# Long-chain ketogenic diet versus control diet: plasma acylcarnitines of mice with WM3000 melanoma xenografts

Mice carrying xenografts of WM3000, an NRAS-mutant human melanoma line, were fed a control diet or a long-chain triglyceride ketogenic diet once their tumours were established. The ketogenic diet had a fat-to-carbohydrate-plus-protein ratio of 8:1. Plasma acylcarnitines, which reflect how fatty acids and other acyl groups are handled by mitochondria, were measured with a targeted assay.

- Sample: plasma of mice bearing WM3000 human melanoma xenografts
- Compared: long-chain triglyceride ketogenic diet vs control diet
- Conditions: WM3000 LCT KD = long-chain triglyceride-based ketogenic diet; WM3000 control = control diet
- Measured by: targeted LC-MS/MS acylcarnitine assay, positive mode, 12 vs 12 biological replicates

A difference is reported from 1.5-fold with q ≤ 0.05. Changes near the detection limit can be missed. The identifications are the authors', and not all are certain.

Of 30 compounds tested, 6 were higher and 3 lower in “WM3000 LCT KD” than in “WM3000 control”.

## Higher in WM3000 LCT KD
Name	Factor
CAR 18:0	3.5x
CAR 4:0;OH	2.4x
CAR DC5:0;3Me	1.9x
CAR 18:2	1.9x
CAR DC5:0	1.7x
CAR 16:0;OH	1.6x

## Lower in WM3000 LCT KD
Compound	Factor
CAR 4:0	3.2x
CAR 6:0	1.6x
Carnitine	1.5x

Stearoylcarnitine shows the strongest increase, alongside linoleoyl- and hydroxypalmitoylcarnitine, which points to greater long-chain fat oxidation. 3-Hydroxybutyrylcarnitine, derived from the ketone body beta-hydroxybutyrate, also rises. Butyrylcarnitine, hexanoylcarnitine and free carnitine are lower on the ketogenic diet.